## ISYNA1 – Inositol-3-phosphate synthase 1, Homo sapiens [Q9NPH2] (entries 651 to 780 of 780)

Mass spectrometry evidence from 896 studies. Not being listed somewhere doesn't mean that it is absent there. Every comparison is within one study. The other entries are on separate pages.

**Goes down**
- neurons vs neural progenitor cells — cortical neurons differentiated from human induced pluripotent stem cells vs neural progenitor cells differentiated from human induced pluripotent stem cells — 3.9-fold (n=6)
- cortical organoids (BrainPhys medium) vs undifferentiated iPSCs — 10-week cortical organoids differentiated from human induced pluripotent stem cells vs human induced pluripotent stem cells (UCLiOO017-A-1 line) — 1.9-fold (n=3)
- p53 and p62 double knockdown vs control shRNA — cultured human cancer cells carrying mutant p53 R273H — 1.7-fold (n=2)
- covalent PIN1 inhibitor CL41 vs DMSO — cultured human cells — 1.4-fold (n=2)
- covalent PIN1 inhibitor CL71 vs DMSO — cultured human cells — 1.5-fold (n=2)
- cysteine vs untreated — human cultured cells — 1.6-fold (n=3)
- rosiglitazone vs solvent control — adipocytes differentiated in culture from stromal vascular fraction cells of human subcutaneous adipose tissue — 2.6-fold (n=7)
- polychromatophilic stage vs late basophilic stage — FACS-sorted erythroid cells from in vitro differentiation of human CD34+ hematopoietic stem and progenitor cells — 1.6-fold (n=4)
- orthochromatic stage vs polychromatophilic stage — FACS-sorted erythroid cells from in vitro differentiation of human CD34+ hematopoietic stem and progenitor cells — 1.6-fold (n=4)
- neoplastic parenchyma vs histologically healthy acinar parenchyma — microdissected parenchymal regions of pancreas from pancreatic ductal adenocarcinoma patients — 4.7-fold (n=9)
- ADAM12S overexpression vs ZsGreen control — human H1688 small cell lung cancer cells stably expressing ZsGreen — 1.9-fold (n=3)
- IL-1β vs vehicle control — human HaCaT keratinocyte cell pellets — 1.6-fold (n=5)
- IFNα2a vs untreated, in USP18 knockout — human HAP1 cells — 1.6-fold (n=3)
- BRG1 knockout after 8 months vs early time point — human HCT116 colorectal cancer cells — 1.4-fold (n=2)
- CSC-enriched spheroids in serum-free 3D culture vs adherent parental cells in serum-containing medium — human HCT116 colorectal cancer cells — 11-fold (n=3)
- formalin fixation vs fresh-frozen, 120 min heat incubation — human HEK293 cells — 3.7-fold (n=4)
- AAV5 triple transfection (72 h) vs mock transfection — human FreeStyle 293-F (HEK293) suspension cells — 1.9-fold (n=3)
- MRPS31 knockout vs wild type — human HEK293 cells — 3.7-fold (n=4)
- hypoxia (1% O2, 1 week) vs normoxia (21% O2) — human HEK293 wild-type cells — 1.6-fold (n=3)
- chronic heat stress 39 °C for 1 day vs 37 °C, wild type — human HEK293T cells — 1.8-fold (n=3)
- NDUFS2 knockout vs wild type — human HEK293T cells — 1.6-fold (n=3)
- day 12 of HC3X differentiation vs day 0 undifferentiated — human induced pluripotent stem cells undergoing hepatogenic differentiation — 2.9-fold (n=4)
- HNF4A SUMO consensus motif mutant (K365R, D367A) vs wild type, at day 9 — hepatic progenitor cells (day 9 of differentiation) derived from human embryonic stem cells — 2.2-fold (n=4)
- HCMV infection (72 h) vs mock, in ZAP knockout cells — human HFF-1 foreskin fibroblasts — 1.6-fold (n=4)
- narciclasine (24 h) vs DMSO — human HMC3 microglial cells — 1.6-fold (n=3)
- Torin2 (24 h) vs DMSO — human HMC3 microglial cells — 1.9-fold (n=3)
- replicative senescent vs proliferative — NP-40-soluble fraction of human IMR90 lung fibroblasts — 1.7-fold (n=4)
- replicative senescent vs proliferative, both ATP-supplemented — NP-40-soluble fraction of human IMR90 lung fibroblasts — 1.6-fold (n=4)
- replicative senescent vs proliferative — total lysate of human IMR90 lung fibroblasts — 1.6-fold (n=4)
- induced hepatocytes vs iPSCs, both control — induced hepatocytes differentiated from human iPSCs in culture vs human induced pluripotent stem cells — 2.4-fold (n=5)
- day 2 vs day 0 of neuronal differentiation — H9 human embryonic stem cells differentiating into induced neurons by NGN2 induction — 1.4-fold (n=2)
- day 4 vs day 0 of neuronal differentiation — H9 human embryonic stem cells differentiating into induced neurons by NGN2 induction — 1.6-fold (n=2)
- day 6 vs day 0 of neuronal differentiation — H9 human embryonic stem cells differentiating into induced neurons by NGN2 induction — 1.5-fold (n=2)
- day 8 vs day 0 of neuronal differentiation — H9 human embryonic stem cells differentiating into induced neurons by NGN2 induction — 1.8-fold (n=2); this study has 2 more such comparisons
- aneurysm tissue without thrombus vs control aorta — infrarenal abdominal aorta tissue from human adults — 2.7-fold (n=5)
- passage 0 vs day 17 of differentiation — human induced pluripotent stem cells differentiated into keratinocytes in culture — 5.5-fold (n=5)
- day 3 of neuronal differentiation vs undifferentiated iPSCs — human KOLF2.1J iPSCs differentiated into neurons in culture — 1.6-fold (n=5)
- day 7 of neuronal differentiation vs undifferentiated iPSCs — human KOLF2.1J iPSCs differentiated into neurons in culture — 2.7-fold (n=5)
- day 10 of neuronal differentiation vs undifferentiated iPSCs — human KOLF2.1J iPSCs differentiated into neurons in culture — 2.2-fold (n=5)
- day 14 of neuronal differentiation vs undifferentiated iPSCs — human KOLF2.1J iPSCs differentiated into neurons in culture — 1.5-fold (n=5)
- day 1 vs day 0 of doxycycline-induced NGN3 differentiation — human NGN3-inducible iPSC-derived neurons (NGN3m line) differentiated in culture — 1.8-fold (n=3)
- day 3 vs day 0 of doxycycline-induced NGN3 differentiation — human NGN3-inducible iPSC-derived neurons (NGN3m line) differentiated in culture — 2.3-fold (n=3)
- day 5 vs day 0 of doxycycline-induced NGN3 differentiation — human NGN3-inducible iPSC-derived neurons (NGN3m line) differentiated in culture — 2.9-fold (n=3)
- day 4 of differentiation vs day 0 iPSCs — human Ff-I01 iPSCs differentiated into hepatocyte-like cells in 2D culture — 1.6-fold (n=2)
- day 7 of differentiation vs day 0 iPSCs — human Ff-I01 iPSCs differentiated into hepatocyte-like cells in 2D culture — 4.7-fold (n=3)
- day 9 of differentiation vs day 0 iPSCs — human Ff-I01 iPSCs differentiated into hepatocyte-like cells in 2D culture — 3.2-fold (n=3)
- day 11 of differentiation vs day 0 iPSCs — human Ff-I01 iPSCs differentiated into hepatocyte-like cells in 2D culture — 6.4-fold (n=3); this study has 3 more such comparisons
- CTL019 CAR-T cells (3 days) vs no CAR-T cells, non-targeting control — human JeKo-1 mantle cell lymphoma cells with CRISPR activation — 1.5-fold (n=3)
- hepatocellular carcinoma vs intrahepatic cholangiocarcinoma on normal liver — fresh-frozen tumour tissue from patients with liver or bile duct cancers — 6.5-fold (n=6)
- HOTAIRM1 shRNA knockdown vs non-target shRNA — human LN-229 glioblastoma cells stably expressing shRNA — 3.8-fold (n=4)
- 10 nM R1881 vs ethanol vehicle — human LNCaP cells grown in charcoal-stripped serum medium — 1.6-fold (n=3)
- TGF-β1 vs untreated — human LX-2 hepatic stellate cell line lysates — 2.2-fold (n=6)
- long-term estrogen-deprived (LTED) vs parental, both serum-starved and unstimulated — human MCF7 breast cancer cells — 1.6-fold (n=3)
- tamoxifen-resistant (TAMR) vs parental, both serum-starved and unstimulated — human MCF7 breast cancer cells — 1.6-fold (n=3)
- tamoxifen-resistant (TAMR) cells with 4-hydroxytamoxifen vs parental cells in normal medium — human MCF7 breast cancer cells — 2.3-fold (n=3)
- long-term estrogen deprivation vs parental regular medium — human MCF7 breast cancer cells — 1.9-fold (n=3)
- M2a (M-CSF, then IL-4 and IL-13) vs M1 (GM-CSF, then LPS and IFN-γ) — primary human monocyte-derived macrophages differentiated in vitro from blood CD14+ monocytes — quantified only in M1 (n=4)
- CAF-induced MDSC vs immature dendritic cells — monocyte-derived myeloid cells from healthy human blood donors — 1.6-fold (n=3)
- doxycycline-induced CDS2 knockout vs DMSO vehicle — human OMM2.5 uveal melanoma cells expressing Cas9 with a doxycycline-inducible CDS2 sgRNA — 1.4-fold (n=3)
- pancreatic ductal adenocarcinoma vs normal — formalin-fixed paraffin-embedded pancreas tissue from people — 2.2-fold (n=9)
- CHI3L1 overexpression vs empty vector — patient-derived glioblastoma cell lines grown as neurospheres — 4-fold (n=5)
- signet ring carcinoma cells vs non-cancerous epithelial cells — laser-microdissected cells from formalin-fixed prostate tissue of a patient with signet ring cell carcinoma — 5.1-fold (n=3)
- JNJ-64619178 plus indisulam (96 h) vs DMSO — human PSN1 pancreatic cancer cells — 1.8-fold (n=8)
- STAU1 knockdown vs control — human RD embryonal rhabdomyosarcoma cells — 4.6-fold (n=3)
- day 18 vs day 0 of neuronal induction, 2D culture — human ReNcell neural stem cells differentiated into neurons — 1.5-fold (n=2)
- day 8 vs day 0 of neuronal induction, 3D culture — human ReNcell neural stem cells differentiated into neurons — 1.3-fold (n=2)
- day 18 vs day 0 of neuronal induction, 3D culture — human ReNcell neural stem cells differentiated into neurons — 2.1-fold (n=2)
- 7 days after wounding vs 1 day after wounding — full-thickness skin biopsies from leg wounds of healthy older adults — 1.7-fold (n=14)
- SW620 vs SW480 cells — human SW620 colorectal adenocarcinoma cells vs human SW480 colorectal adenocarcinoma cells — 1.6-fold (n=3)
- day 90 vs day 60 — intact dorsal forebrain-enriched telencephalic organoids grown from human H9 embryonic stem cells — 1.3-fold (n=3)
- 2% DMSO vs N2B27 medium without DMSO — human naive pluripotent stem cells differentiated in 2D culture toward trophectoderm — 1.8-fold
- 1 mM glyoxal (48 h) vs untreated — primary human umbilical vein endothelial cells (HUVEC) — 1.5-fold (n=4)
- 1 mM glyoxal (48 h) vs untreated — primary human umbilical vein endothelial cells (HUVEC) cultured in vitro — 1.6-fold (n=4)
- TBXT-inhibiting DARPin D4 vs control DARPin E3_5, both with non-targeting sgRNA — human UM-Chor1 chordoma cells expressing Cas9 — 2.5-fold (n=3)
- TBXT-inhibiting DARPin D4 vs control DARPin E3_5, both with IGFBP3 knockout — human UM-Chor1 chordoma cells expressing Cas9 — 2.1-fold (n=3)
- TA shRNA knockdown vs no knockdown, both with doxycycline for 9 days — human WaGa Merkel cell carcinoma cells — 1.8-fold (n=3)
- TA shRNA knockdown vs wild type (10 days) — human WaGa Merkel cell carcinoma cells — 1.9-fold (n=3)

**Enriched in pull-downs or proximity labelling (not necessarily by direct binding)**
- wild-type GCase pull-down vs empty vector control — anti-FLAG pull-downs from human Flp-In T-REx HEK293 cells inducibly expressing V5-FLAG-tagged GCase or empty vector — 3.5-fold (n=2)
- E326K GCase pull-down vs empty vector control — anti-FLAG pull-downs from human Flp-In T-REx HEK293 cells inducibly expressing V5-FLAG-tagged GCase or empty vector — 4-fold (n=2)
- L444P GCase pull-down vs empty vector control — anti-FLAG pull-downs from human Flp-In T-REx HEK293 cells inducibly expressing V5-FLAG-tagged GCase or empty vector — 3.9-fold (n=2)
- wild-type TTP-APEX2 pull-down vs GFP-APEX2 pull-down — streptavidin pull-downs of APEX2-labelled proteins from human HEK293 cells expressing APEX2-fused constructs — 3.5-fold (n=3)
- eGFP-FAN1 pull-down vs parental cells without GFP-FAN1 — GFP-Trap pull-downs from nuclear-enriched extracts of human HEK293 Flp-In T-REx cells — 4.4-fold (n=4)
- APEX2-SEC16A vs APEX2 alone, in TECPR2 mutant cells — human 293T cells expressing APEX2 alone or APEX2-tagged ER exit site components — 2.3-fold (n=4)
- APEX2-SEC24A vs APEX2 alone, in TECPR2 mutant cells — human 293T cells expressing APEX2 alone or APEX2-tagged ER exit site components — 2-fold (n=4)
- APEX2-SEC31A vs APEX2 alone, in TECPR2 mutant cells — human 293T cells expressing APEX2 alone or APEX2-tagged ER exit site components — 2.6-fold (n=4)
- Af1521 beads vs empty beads, with macrodomain 1 mutant PARP14 expressed — Af1521 macrodomain pull-downs from human HEK293T cells expressing YFP-PARP14 vs empty control-bead pull-downs from human HEK293T cells expressing YFP-PARP14 — 2.1-fold (n=5, technical repeats)
- wild-type TTP-APEX2 pull-down vs GFP-APEX2 control — streptavidin pull-downs of APEX2-labelled proteins from doxycycline-induced human HEK293T cells expressing APEX2 fusion constructs — 3.4-fold (n=3)
- TTP zinc-finger mutant-APEX2 pull-down vs GFP-APEX2 control — streptavidin pull-downs of APEX2-labelled proteins from doxycycline-induced human HEK293T cells expressing APEX2 fusion constructs — 2.4-fold (n=3)
- TOMM22-FLAG pull-down vs empty vector pull-down — anti-FLAG pull-downs from mitochondria of human HEK293T cells — 4.2-fold (n=4)
- TOMM22-FLAG pull-down vs empty vector pull-down, both after tBu-PhoX crosslinking — anti-FLAG pull-downs from mitochondria of human HEK293T cells — 3.2-fold (n=5)
- NUDT5 Y74F-3xFlag pull-down vs untagged control pull-down — anti-FLAG pull-downs from human HEK293T cells — 3.7-fold (n=3, technical repeats)
- EVI1 IP vs IgG IP, in 4x PLASS control cells — anti-EVI1 immunoprecipitates from nuclear lysates of human MUTZ3 cells vs IgG control immunoprecipitates from nuclear lysates of human MUTZ3 cells — quantified only in EVI1 IP PLASS (n=3)
- EVI1 IP vs IgG IP, in 4x PLDLS cells — anti-EVI1 immunoprecipitates from nuclear lysates of human MUTZ3 cells vs IgG control immunoprecipitates from nuclear lysates of human MUTZ3 cells — quantified only in EVI1 IP PLDLS (n=3)
- 3D spheres enriched for cancer stem cells vs adherent 2D culture — primary high-grade serous ovarian cancer cells derived from patient ascites and cultured ex vivo — 3.2-fold (n=10)
- EVI1 pull-down vs IgG control — anti-EVI1 RIME pull-downs from human UCSD/AML1 cells — quantified only in EVI1 pull-down (n=2)

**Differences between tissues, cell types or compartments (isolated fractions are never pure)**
- late vs early endosomes, infected without amphotericin B — Homo sapiens A549 cells — 1.6-fold higher (n=3)
- density fraction 4 (endo-lysosomal-enriched EVs) vs fraction 1 (plasma membrane-enriched EVs) — extracellular vesicles isolated by density gradient from postmortem brain tissue of individuals with Alzheimer's disease — 2.2-fold lower (n=8)
- density fraction 8 vs fraction 1 — extracellular vesicles isolated by density gradient from postmortem brain tissue of individuals with Alzheimer's disease — 2.5-fold lower (n=5)
- immune-enriched vs tumor-enriched cellular neighborhood — archival FFPE triple-negative breast cancer tissue, laser-microdissected cellular neighborhoods — 1.7-fold lower (n=4)
- nucleus vs cytosol, resting cells — Homo sapiens CD4+ T cells — 3.4-fold lower (n=3)
- membrane/organelle fraction vs cytosol, resting cells — Homo sapiens CD4+ T cells — 2.7-fold lower (n=3)
- isolated cerebral vessels vs bulk cortical tissue — cortical brain tissue of healthy adult humans — 3.3-fold higher (n=4)
- cortical plate vs ventricular zone — microdissected layers of human developing neocortex — 2.5-fold lower (n=4, technical repeats)
- nucleus vs cytoplasm in mock-infected cells — Homo sapiens cultured cells — 5.8-fold lower (n=4)
- FOXJ1-positive vs FOXJ1-negative epithelium — laser-microdissected epithelial cells from human fallopian tube lesions and high-grade serous carcinoma — 1.8-fold lower (n=25)
- fibroblastic foci vs IPF alveoli — laser-capture microdissected formalin-fixed lung tissue from humans — 6-fold higher (n=12)
- fibroblasts vs iPSCs — Homo sapiens — 2.4-fold lower (n=3)
- foreskin fibroblasts vs H9 embryonic stem cells — Homo sapiens — 1.5-fold lower (n=3)
- foreskin fibroblasts vs HS980 embryonic stem cells — Homo sapiens — 1.6-fold lower (n=3)
- HCT116 vs HCT15 cells, both with BSA vehicle — Homo sapiens — 13-fold higher (n=6)
- nuclear fraction vs cytoplasmic fraction — Homo sapiens HEK293F cells — 11-fold lower (n=4)
- microsomes vs cell lysate — human HEK293T cells expressing cleavable epitope-tagged SEC61b — 1.5-fold lower (n=3)
- HepG2 cells vs PH5CH hepatocytes — Homo sapiens — 3-fold higher (n=3)
- HT-29 cells vs iPSCs — Homo sapiens — 11-fold lower (n=3)
- HUVECs vs iPSCs — Homo sapiens — 3.2-fold lower (n=3)
- hiPS cells vs HEK293 cells, both carrying inducible KRAB-dCas9 — Homo sapiens — 3.1-fold higher (n=3)
- KURAMOCHI vs OVSAHO cells — Homo sapiens — quantified only in KURAMOCHI (n=6)
- KURAMOCHI vs NIHOVCAR3 cells — Homo sapiens — 1.9-fold higher (n=6)
- MCF-7 vs HEK293 cells — Homo sapiens — 4.8-fold lower (n=3)
- extracellular vesicle fraction vs soluble factor fraction — serum-free conditioned medium of human MRC5 lung fibroblasts — 7.7-fold higher (n=5)
- nucleus vs whole cell input — human neural stem cells — 3.5-fold lower (n=4)
- nucleus vs cytosol — human neural stem cells — 4-fold lower (n=4)
- hSYN1::dTomato+ neurons vs SOX2::EGFP+ progenitors at day 40 — Homo sapiens — 1.7-fold lower (n=3)
- hSYN1::dTomato+ neurons vs SOX2::EGFP+ progenitors at day 60 — Homo sapiens — 1.7-fold lower (n=3)
- hSYN1::dTomato+ neurons vs SOX2::EGFP+ progenitors at day 90 — Homo sapiens — 1.5-fold lower (n=3)
- ductal organoids vs exocrine tissue — Homo sapiens — 6.3-fold lower (n=2)
- PC3 vs 22RV1 cells, both vehicle controls in full medium — Homo sapiens — 6.8-fold lower (n=2)
- RKO cells vs iPSCs — Homo sapiens — 8.2-fold lower (n=3)
- skull vs pelvis — Homo sapiens — 2-fold higher (n=15)
- skull vs vertebra — Homo sapiens — 1.6-fold higher (n=15)